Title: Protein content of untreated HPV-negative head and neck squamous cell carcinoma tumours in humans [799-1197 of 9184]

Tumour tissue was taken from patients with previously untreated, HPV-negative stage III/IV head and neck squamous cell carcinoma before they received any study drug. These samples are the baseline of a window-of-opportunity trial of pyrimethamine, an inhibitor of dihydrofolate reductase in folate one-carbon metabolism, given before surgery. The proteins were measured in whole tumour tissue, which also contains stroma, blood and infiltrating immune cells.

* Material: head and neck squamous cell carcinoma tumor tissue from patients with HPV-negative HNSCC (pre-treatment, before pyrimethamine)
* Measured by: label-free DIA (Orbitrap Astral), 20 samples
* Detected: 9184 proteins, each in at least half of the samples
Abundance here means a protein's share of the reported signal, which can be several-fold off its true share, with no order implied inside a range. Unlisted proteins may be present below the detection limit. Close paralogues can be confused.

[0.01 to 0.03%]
* ACADVL
* ACLY
* ACO2
* ACOT9
* ACTR1A
* ADH5
* AGT
* AKR1B1
* AKR1C1
* ALDH2
* ALDH7A1
* ALOX5AP
* AMPD2
* AP2B1
* APOD
* APPL2
* ARHGAP25
* ARHGEF10L
* ARL8B
* ASAP1
* ATP2A2
* C1QBP
* C1QC
* C4A
* CACHD1
* CACYBP
* CALML5
* CAPNS1
* CAVIN1
* CBX3
* CD74
* CHMP1B
* CLTA
* COL12A1
* COL7A1
* COPA
* COPB2
* COPE
* COX7C
* CP
* CPNE1
* CYB5A
* CYC1
* CYFIP1
* CYP20A1
* DARS1
* DDX46
* DECR1
* DNAJC3
* EIF1
* EIF3E
* EIF4G1
* EMD
* EML2
* EPRS1
* ERC1
* ERO1A
* ERP29
* FAM111A
* FAM120A
* FARSA
* FBLN1
* FH
* FUBP1
* GBP3
* GBP6
* GMFB
* GNAI1
* GNG12
* GNG5
* GOT2
* GPX1
* GSPT1
* GSTK1
* HBG1
* HDLBP
* HIP1
* HLA-DRB1
* HNRNPAB
* HNRNPH3
* HYOU1
* IFI16
* IGHA2
* IGHV3-73
* IGKV3D-11/IGKV3-11
* IGLV3-10
* IL1RN
* ILF2
* IMPDH1
* IMPDH2
* INTS3
* ITGB1
* JPT1
* KIF5B
* KLK10
* KNG1
* KTN1
* LAMA3
* LCN2
* LIMA1
* LMAN1
* LMAN2
* LPP
* LRBA
* LSP1
* LTA4H
* LTBP2
* MACROH2A1
* MAPRE1
* MED11
* MIA3
* MOB1B
* MTPN
* MYL3
* MYO18A
* NARS1
* NDUFA4
* NDUFS2
* NEDD8
* NUP98
* OCIAD2
* OTUB1
* P0DOX2 (Immunoglobulin alpha-2 heavy chain)
* PABPC4
* PAPSS2
* PCMT1
* PCNA
* PES1
* PGRMC1
* PML
* PMM2
* PPIF
* PRELP
* PSMA2
* PSMB1
* PSMB4
* PSMC1
* PSMC5
* PSMD13
* PTPN1
* PTPRE
* PYGM
* RAB14
* RAB21
* RAB2A
* RAC2
* RAD23B
* RAE1
* RALY
* RANBP1
* RBM14
* RCN3
* REEP5
* RICTOR
* RNF213
* RPL13A
* RPL18
* RPL18A
* RPL19
* RRAGC
* RTN3
* SCP2
* SDHA
* SEC61A1
* SEPTIN7
* SF1
* SF3A3
* SHMT2
* SKP1
* SLC4A1
* SLC7A5
* SNRPD1
* SNRPD3
* SNU13
* SPECC1
* SPRR1A
* SRI
* SRP9
* SRSF7
* ST13
* STRAP
* STRBP
* STT3A
* SYNPO
* TAP1
* TARS1
* TCP1
* TECR
* TFG
* TMEM109
* TOLLIP
* TOP2B
* TPD52L2
* TUBB6
* UGT8
* UQCRB
* UQCRH
* USP7
* VDAC3
* VPS18
* VPS37A
* ZC3H14
* ZNF185

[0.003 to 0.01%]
* AARS1
* ADIRF
* AK2
* AKR1A1
* ALAD
* ALDH1A3
* ALDH9A1
* AP1B1
* APOC3
* APP
* AQR
* ARHGEF6
* ATL3
* ATOX1
* ATP1B3
* ATP2B4
* ATP5MF
* ATP6V1A
* ATP6V1B2
* BCS1L
* BOLA2
* BSG
* C5
* CAND1
* CAPN2
* CC2D1B
* CDH1
* CFAP20
* CFB
* CKMT1A
* CKMT2
* CLC
* CLU
* CNN3
* COL4A1
* COL4A2
* COL5A2
* COX5A
* CPNE2
* CRIP2
* CRYZ
* CRYZL1
* CSNK1A1
* CSRP2
* CTNND1
* CTSZ
* CYB5R1
* DAZAP1
* DBNL
* DDOST
* DDT
* DHX15
* DIABLO
* DLST
* DNAJB1
* DNAJB12
* DOCK7
* DPYSL3
* DRG2
* ECH1
* ECHS1
* EEA1
* EIF2S1
* EIF3C
* EIF3H
* EIF3J
* EPX
* ERMP1
* F2
* FABP4
* FBL
* FERMT3
* FKBP10
* FKBP3
* FLII
* GJB2
* GLOD4
* GLS
* GRIPAP1
* GRN
* HCLS1
* HK2
* HLA-DPA1
* HNRNPA0
* HNRNPH2
* HOOK3
* HSD17B10
* ITGA2
* ITIH1
* KARS1
* KLK13
* LMNB2
* LONP1
* LYPD3
* LZIC
* MAGOH
* MANF
* MAT2A
* MB
* MCM3
* METAP1
* MIF4GD
* MRC1
* MT-ATP6
* MTHFD1
* MYDGF
* MYH7
* MYL4
* NAGK
* NAP1L1
* NAP1L4
* NCLN
* NHERF1
* NMT1
* NUP85
* OAS2
* OGN
* OS9
* PAFAH1B1
* PAFAH1B2
* PALLD
* PFKP
* PGM1
* PIK3C3
* PLA2G4A
* PPIL1
* PPP2CB
* PREP
* PRG2
* PRXL2A
* PSMC3
* PSMD14
* PSMD6
* RAB2B
* RAB3GAP2
* RAD50
* RANGAP1
* RBM3
* RBP1
* RCC2
* RCN1
* RNASE3
* RNPEP
* RPL38
* RPS24
* RPS27A
* RRP12
* RSU1
* RTCB
* SCEL
* SEC22B
* SEC23A
* SEC31A
* SEPTIN10
* SEPTIN11
* SEPTIN9
* SERPING1
* SH3BGRL
* SLC25A1
* SLC25A20
* SNAP23
* SNRPD2
* SNRPGP15
* SNX12
* SRPK1
* SRSF1
* SRSF4
* SSBP1
* SSR1
* STAT3
* STXBP5
* SUCLG1
* SYNE2
* THRAP3
* TMED5
* TMED7
* TMEM214
* TMOD3
* TMPO
* TOM1
* TPM1
* TPPP3
* TRIM28
* TSPO
* TUBGCP2
* TWF1
* U2AF2
* UBE2D3
* UBE2L6
* UBE2M
* UFM1
* VAPA
* VASP
* VPS29
* VSNL1
* WASF2